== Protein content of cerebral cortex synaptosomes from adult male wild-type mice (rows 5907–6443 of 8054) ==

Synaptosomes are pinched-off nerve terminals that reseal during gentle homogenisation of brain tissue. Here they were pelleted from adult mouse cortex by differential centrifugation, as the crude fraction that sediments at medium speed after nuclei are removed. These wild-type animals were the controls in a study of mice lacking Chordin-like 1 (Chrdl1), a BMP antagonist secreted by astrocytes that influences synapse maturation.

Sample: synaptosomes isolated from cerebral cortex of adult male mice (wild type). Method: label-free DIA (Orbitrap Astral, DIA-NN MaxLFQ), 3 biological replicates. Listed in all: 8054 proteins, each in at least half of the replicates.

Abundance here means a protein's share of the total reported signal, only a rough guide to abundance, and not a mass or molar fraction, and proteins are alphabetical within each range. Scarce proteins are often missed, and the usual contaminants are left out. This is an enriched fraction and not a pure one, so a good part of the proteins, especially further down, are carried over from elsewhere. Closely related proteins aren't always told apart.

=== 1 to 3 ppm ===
gene	usual location
Aasdhppt	cytoplasm and cytosol
Abca9	membrane
Abcb1b	cell membrane and apical cell membrane
Abcc5	basolateral cell membrane and Golgi
Abcg1	endoplasmic reticulum and Golgi
Abhd13	membrane
Abhd5	cytoplasm and lipid droplet
Acad10	
Acin1	nucleus and nucleoplasm
Acot6	peroxisome
Acss3	mitochondrion
Actl6a	nucleus
Acvr1	membrane
Adam9	cell membrane
Adprm	
Adra1a	nucleus and cell membrane
Aif1	cytoplasm and cytoskeleton
Akap6	
Aldh16a1	
Alg6	endoplasmic reticulum
Amot	cell junction and tight junction
Amz2	
Ankhd1	
Ankrd33b	
Ankrd34b	cytoplasm and nucleus
Ankrd49	nucleus
Anks1a	cytoplasm and cell projection
Anks3	cell projection and cilium
Ankzf1	cytoplasm
Antxr1	cell membrane and cell projection
Ap4b1	Golgi
Ap4s1	Golgi
Aqp11	endoplasmic reticulum and cytoplasmic vesicle membrane
Arfrp1	Golgi
Arhgef10l	cytoplasm
Arhgef26	
Arhgef28	cytoplasm and cell membrane
Ark2n	nucleus
Arl10	
Armc9	cytoplasm and cytoskeleton
Arnt2	nucleus
Ascc1	nucleus
Atg14	cytoplasm and endoplasmic reticulum
Atg2a	preautophagosomal structure membrane and lipid droplet
Atn1	cytoplasm and perinuclear region
Atp9b	Golgi
Atxn3	nucleus and lysosome
Aurkc	nucleus and chromosome
B2m	secreted
B3galnt1	Golgi
Bag4	cytoplasm
Bbs7	cell projection and cilium membrane
Bbs9	cell projection and cilium membrane
Bcam	cell membrane
Bco2	mitochondrion
Bet1l	Golgi
Borcs8	lysosome
Btbd1	cytoplasm
Btbd9	
Ca8	
Cacna1h	cell membrane
Cacul1	
Cald1	
Ccar1	cytoplasm and perinuclear region
Ccdc85c	cell junction and tight junction
Ccdc97	nucleus
Ccp110	cytoplasm and cytoskeleton
Cd84	cell membrane
Cdc42ep1	endomembrane system and cytoplasm
Cdc5l	nucleus and cytoplasm
Cdc73	nucleus
Cdk11b	
Cdk19	cytoplasm and perinuclear region
Cdk9	nucleus and cytoplasm
Cdkn1b	nucleus and cytoplasm
Cdr2l	
Celf5	
Cep97	cytoplasm and cytoskeleton
Cetn2	cytoplasm and cytoskeleton
Cfdp1	chromosome and centromere
Chadl	secreted and extracellular space
Chgb	secreted
Chst1	Golgi
Chsy3	Golgi
Ciao2b	nucleus and cytoplasm
Clgn	endoplasmic reticulum
Cln6	
Cln8	endoplasmic reticulum
Clstn2	postsynaptic cell membrane and endoplasmic reticulum
Cmtm6	cell membrane and early endosome membrane
Cog5	cytoplasm and cytosol
Colgalt1	endoplasmic reticulum
Coq10b	mitochondrion
Cox17	mitochondrion and cytoplasm
Cox7a1	mitochondrion
Cpsf3	nucleus
Crabp1	cytoplasm
Creg2	secreted
Crlf3	cytoplasm
Crls1	mitochondrion
Ctdp1	nucleus and cytoplasm
Ctu1	cytoplasm
Cul7	cytoplasm and cytoskeleton
Dalrd3	
Dcp1a	cytoplasm and p-body
Dcun1d4	nucleus
Ddx21	nucleus and nucleolus
Decr2	peroxisome
Dennd6b	recycling endosome and cytoplasm
Dhx38	
Dnajc2	nucleus and cytoplasm
Dnajc24	cytoplasm and cytoskeleton
Dok5	
Dpagt1	endoplasmic reticulum
Dph1	nucleus and cytoplasm
Dph7	
Dpy30	nucleus and Golgi
Dr1	nucleus
Drp2	postsynaptic density and cell projection
Dusp26	cytoplasm and nucleus
Efhd1	mitochondrion
Eif2s3y	
Eml5	cytoplasm and cytoskeleton
Enc1	nucleus and cytoplasm
Enpp1	cell membrane and basolateral cell membrane
Entrep2	membrane
Ercc1	nucleus
Ercc4	nucleus and chromosome
Ero1b	endoplasmic reticulum
Evi5	nucleus and cytoplasm
Exosc10	cytoplasm and nucleus
Exosc2	cytoplasm and nucleus
Exosc7	nucleus and nucleolus
Extl3	endoplasmic reticulum and Golgi
F11r	cell junction and tight junction
Fadd	cytoplasm
Fam131a	
Fam8a1	
Fastkd5	mitochondrion
Fbxl17	cytoplasm and nucleus
Fbxl4	cytoplasm and nucleus
Fbxo45	secreted and postsynaptic cell membrane
Fbxw2	
Fbxw5	cytoplasm
Fdx1	mitochondrion
Fgd1	cytoplasm and cell projection
Flcn	lysosome and cytoplasm
Fmo1	endoplasmic reticulum
Foxk2	nucleus and cytoplasm
Fzd2	membrane and cell membrane
Galm	cytoplasm
Galnt11	Golgi
Galnt13	Golgi
Gas2	cytoplasm and cytoskeleton
Gatc	mitochondrion
Gc	secreted
Gdpd2	cell membrane and cytoplasm
Gemin2	nucleus and gem
Gemin4	
Gkap1	Golgi
Glra2	postsynaptic cell membrane and synapse
Glrb	postsynaptic cell membrane and synapse
Gm28042	
Gng10	cell membrane
Gnptab	Golgi
Golph3l	Golgi
Gpam	mitochondrion
GPI	
Gpr107	cell membrane and Golgi
Gpr151	cell membrane
Gpr68	cell membrane
Gprasp2	
Grb10	cytoplasm
Grin2d	cell membrane and postsynaptic cell membrane
Gstm4	cytoplasm
Gstt3	cytoplasm
Gtdc1	cytoplasm and nucleus
Gtf2b	nucleus and chromosome
Gtf2f1	nucleus
Gtf2f2	nucleus
Hcls1	mitochondrion
Heca	
Hgsnat	lysosome
Hif1an	nucleus and cytoplasm
Higd2a	mitochondrion
Hmgn5	nucleus
Hpgds	cytoplasm
Hycc1	cytoplasm and cytosol
Hykk	cytoplasm
Icmt	endoplasmic reticulum
Ifngr1	cell membrane
Ift25	cell projection and cilium
Ift70b	cell projection and cilium
Igfbp7	secreted
Ik	nucleus and nucleoplasm
Il6st	cell membrane
Irs1	cytoplasm and nucleus
Isoc2b	cytoplasm and nucleus
Itih4	secreted
Itpr2	endoplasmic reticulum and cytoplasmic vesicle
Jak2	endomembrane system and cytoplasm
Kank4	cytoplasm
Kbtbd3	
Kbtbd4	
Kbtbd7	
Kcnf1	cell membrane
Kcnh2	cell membrane
Kcnip1	cell membrane and cytoplasm
Kcnk2	cell membrane and cell projection
Kctd21	
Kctd6	cytoplasm and myofibril
Kiaa0319	cell membrane and early endosome membrane
Kics2	lysosome
Kifc3	cytoplasm and cytoskeleton
Klhdc2	nucleus
Klhdc7a	membrane
Klhl2	cytoplasm and cytoskeleton
Klhl9	
Kpna2	cytoplasm and nucleus
Kti12	
Kxd1	lysosome
Lancl3	
Lemd3	nucleus
Lgi4	secreted
Lipt1	mitochondrion
Lpcat2	endoplasmic reticulum and Golgi
Lrp4	cell membrane
Lrp8	cell membrane and secreted
Lrrc14	cytoplasm
Lrrc55	cell membrane
Lrrfip2	
Lrrk2	cytoplasmic vesicle and perikaryon
Lsg1	cytoplasm and endoplasmic reticulum
Lsm7	nucleus
Lss	endoplasmic reticulum
Luzp2	secreted
Lyrm7	mitochondrion
Magee1	cytoplasm and perinuclear region
Manba	lysosome
Map2k5	cytoplasm
Map3k12	cytoplasm and cell membrane
Map3k9	
Marchf6	endoplasmic reticulum
Mavs	mitochondrion and peroxisome
Mcc	
Mcmbp	nucleus
Med25	nucleus
Mettl16	nucleus and cytoplasm
Mfsd1	lysosome
Mgst1	endoplasmic reticulum and mitochondrion
Mib2	cytoplasm and endosome
Mief2	mitochondrion
Mindy3	nucleus
Mkrn2	cytoplasm and nucleus
Mospd1	endoplasmic reticulum and Golgi
Mospd2	endoplasmic reticulum
Moxd1	endoplasmic reticulum
Mpp7	membrane and lateral cell membrane
Mrm1	mitochondrion
Mrpl35	mitochondrion
Mrps18c	mitochondrion
Mrto4	nucleus and nucleolus
Msi1	cytoplasm and nucleus
Mta1	nucleus and cytoplasm
Mtfmt	mitochondrion
Mtmr14	cytoplasm
Mttp	endoplasmic reticulum and Golgi
Myoc	secreted and Golgi
N4bp1	cytoplasm and cytosol
Naa38	cytoplasm and nucleus
Nabp2	nucleus
Nap1l5	nucleus
Ncoa1	nucleus
Ndc1	nucleus and nuclear pore complex
Nectin2	cell membrane
Nelfb	nucleus
Neu3	cell membrane and membrane
Neu4	cell membrane and endoplasmic reticulum
Nfat5	nucleus and cytoplasm
Nfxl1	
Nkain4	cell membrane
Nop16	nucleus and nucleolus
Nop58	nucleus and nucleolus
Npy1r	cell membrane
Nr3c1	cytoplasm and nucleus
Nrip2	nucleus
Nsd1	nucleus and chromosome
Nsun6	cytoplasm
Nudt8	mitochondrion
Nup153	nucleus and nuclear pore complex
Nup160	nucleus and nuclear pore complex
Nup37	chromosome and centromere
Nup54	nucleus and nuclear pore complex
Orm1	secreted
Osbpl7	
Ostc	endoplasmic reticulum and membrane
Otub2	
Otud4	cytoplasm and nucleus
Otud7b	cytoplasm and nucleus
Otulinl	cytoplasm and endoplasmic reticulum
Ovca2	
P4ha1	endoplasmic reticulum
Pak6	cytoplasm and nucleus
Pank1	nucleus and nucleolus
Parg	nucleus
Parm1	cell membrane and Golgi
Parp1	chromosome and nucleus
Pcsk1	cytoplasmic vesicle and secretory vesicle
Pctp	cytoplasm
Pdap1	
Pde4dip	cytoplasm and cytoskeleton
Pde9a	cell projection and ruffle membrane
Pdgfrb	cell membrane and cytoplasmic vesicle
Pdp2	mitochondrion
Pdpn	membrane and cell projection
Pds5b	nucleus
Pdzd11	cytoplasm and cell junction
Pdzd2	
Pex26	peroxisome
Pex3	peroxisome
Pex6	cytoplasm and cytosol
Pex7	cytoplasm and cytosol
Pgap4	Golgi
Pggt1b	
Pgm5	cell junction and adherens junction
Phf5a	nucleus
Phlda3	cytoplasm and membrane
Phospho2	
Phyh	peroxisome
Pigo	endoplasmic reticulum
Plaat3	cell membrane and cytoplasm
Plekha1	cytoplasm and cell membrane
Plekha7	cell junction and adherens junction
Plekhb2	recycling endosome membrane
Plekhg5	cytoplasm and perinuclear region
Plekho1	cell membrane and nucleus
Plxnb3	cell membrane
Pmvk	cytoplasm and cytosol
Pnkp	nucleus
Pnn	nucleus and cell junction
Pofut1	endoplasmic reticulum
Poglut3	endoplasmic reticulum
Poldip3	nucleus and cytoplasm
Polr2e	nucleus and nucleolus
Polr3h	nucleus
Polrmt	mitochondrion
Ppcdc	
Ppfibp2	
Ppie	nucleus
Ppil3	
Ppil4	nucleus
Ppt2	lysosome
Prpf40a	nucleus
Prph	cytoplasm and cytoskeleton
Psmb8	cytoplasm and nucleus
Ptbp3	
Ptrh1	
Pusl1	
Pycard	cytoplasm and inflammasome
Pym1	cytoplasm and nucleus
Qpct	secreted
Qsox1	Golgi and secreted
Qsox2	membrane
R3hcc1	
Rab11a	cell membrane and endosome membrane
Rab37	cytoplasmic vesicle and cell projection
Rab3il1	
Rabl3	
Ralgapa2	cytoplasm
Rapgef6	
Rasgef1c	
Rassf2	nucleus and cytoplasm
Rbm12	nucleus
Rbm22	nucleus and cytoplasm
Rbm6	
Rcbtb2	cytoplasmic vesicle and secretory vesicle
Rcc1	nucleus and chromosome
Rhobtb2	
Rhoc	cell membrane and cleavage furrow
Ric8b	cytoplasm and cell cortex
Rit1	cell membrane
Rlig1	
Rnf150	membrane
Rnf181	
Rnf7	cytoplasm and nucleus
Rnps1	nucleus and cytoplasm
Rpa1	nucleus and pml body
Rpa2	nucleus and pml body
Rpp30	nucleus and nucleolus
Rps6ka4	nucleus
Rpusd3	mitochondrion
Rrp1	nucleus and nucleolus
Rrp12	nucleus and nucleolus
Rtl8b	
S100a6	nucleus and cytoplasm
Saal1	nucleus
Samd4a	cytoplasm and cell projection
Samd4b	cytoplasm and nucleus
Samd8	endoplasmic reticulum
Sash3	
Sc5d	endoplasmic reticulum
Scube1	secreted and cell membrane
Sdhaf1	mitochondrion
Sec24d	
Sema4c	postsynaptic density membrane and cytoplasmic vesicle
Sema6d	cell membrane
Serhl	cytoplasm and perinuclear region
Serpinc1	secreted and extracellular space
Sgpp1	endoplasmic reticulum and cell membrane
Sgsm3	cytoplasm
Sh3bp5l	
Shmt1	cytoplasm
Shpk	cytoplasm
Sik2	cytoplasm
Slc1a6	cell membrane
Slc22a4	apical cell membrane and mitochondrion
Slc25a21	mitochondrion
Slc26a6	cell membrane and apical cell membrane
Slc2a8	cell membrane and cytoplasmic vesicle membrane
Slc30a6	Golgi
Slc35a1	Golgi
Slc36a4	lysosome
Slc4a1ap	
Slc9a5	cell membrane and recycling endosome membrane
Slit2	secreted
Smap	
Smarca5	nucleus and chromosome
Smarcal1	nucleus
Smarcd1	nucleus
Smg6	nucleus and nucleolus
Smim8	membrane
Smn1	nucleus and gem
Smug1	nucleus
Snn	mitochondrion
Snrpf	cytoplasm and cytosol
Sntb1	cell membrane and sarcolemma
Snw1	nucleus
Snx8	early endosome membrane
Sorbs3	cell junction and focal adhesion
Sowahc	
Spag1	cytoplasm and dynein axonemal particle
Spag7	nucleus
Spats2	cytoplasm
Spin1	nucleus and cytoplasm
Spns1	lysosome
Sppl2b	cell membrane and Golgi
Spta1	cytoplasm and cytoskeleton
Sqle	microsome membrane and endoplasmic reticulum
Srgap1	
Srp9	cytoplasm
Ssh3	cytoplasm and cytoskeleton
Sst	secreted
Sstr3	cell membrane
Stard8	cell junction and focal adhesion
Steap3	endosome membrane
Stk16	cytoplasm and perinuclear region
Stn1	nucleus and chromosome
Sts	microsome membrane and endoplasmic reticulum
Stx3	membrane and photoreceptor inner segment
Stxbp4	cytoplasm
Sumf1	endoplasmic reticulum
Supt4h1a/Supt4h1b	nucleus
Supt6h	nucleus
Sympk	cytoplasm and cytoskeleton
Sypl2	membrane
Tafazzin	mitochondrion
Tbc1d1	nucleus
Tbc1d12	endosome
Tbc1d25	cytoplasm and cytoplasmic vesicle
Tbpl1	cytoplasm and nucleus
Tcaf1	cell membrane
Tdrd3	cytoplasm and nucleus
Telo2	cytoplasm and membrane
Tex261	membrane
Tfe3	cytoplasm and cytosol
Tfip11	cytoplasm and nucleus
Thbs4	endoplasmic reticulum and sarcoplasmic reticulum
Thg1l	cytoplasm and mitochondrion
Thra	nucleus and cytoplasm
Tia1	nucleus and cytoplasm
Tlcd3b	Golgi and endoplasmic reticulum
Tle3	nucleus
Tmbim6	endoplasmic reticulum
Tmem161b	cell membrane
Tmem179	membrane
Tmem192	lysosome and late endosome
Tmem230	membrane and cytoplasmic vesicle
Tmem237	membrane and cell projection
Tmem260	endoplasmic reticulum
Tmem50b	endoplasmic reticulum and Golgi
Tmem87b	Golgi
Tnfaip8l1	cytoplasm
Tor2a	
Tp53bp1	nucleus and chromosome
Tpgs1	cytoplasm and cytoskeleton
Tprkb	cytoplasm and cytosol
Trim25	cytoplasm and stress granule
Trpc4	cell membrane
Trrap	nucleus
Ttc21b	cytoplasm and cytoskeleton
Tubg2	cytoplasm and cytoskeleton
Tut7	cytoplasm
Txlna	
Txnl4b	nucleus
Tyw1	
Tyw3	
Ubap2	nucleus and chromosome
Ube2a	late endosome and lysosome
Ube2ql1	nucleus
Ucp3	mitochondrion
Ugt1a7	endoplasmic reticulum
Unc119	cytoplasm and cytoskeleton
Unc5d	cell membrane
Unc80	cell membrane and cell projection
Urgcp	cytoplasm and nucleus
Usp38	cytoplasm and nucleus
Usp39	nucleus
Vamp3	early endosome membrane and recycling endosome membrane
Vamp8	lysosome and late endosome membrane
Vav3	
Vstm2b	membrane
Vtn	secreted and extracellular space
Wdcp	
Wdfy1	early endosome
Wdr35	cytoplasm and cytoskeleton
Wipi1	Golgi and endosome
Wls	Golgi and cytoplasmic vesicle membrane
Wrnip1	nucleus and cytoplasm
Wsb2	
Zbtb16	
Zbtb18	nucleus
Zcchc18	
Zdhhc14	endoplasmic reticulum and Golgi
Zdhhc2	postsynaptic density and postsynaptic recycling endosome membrane
Zfand1	cytoplasm and stress granule
Zfr2	
Zftraf1	cytoplasm and perinuclear region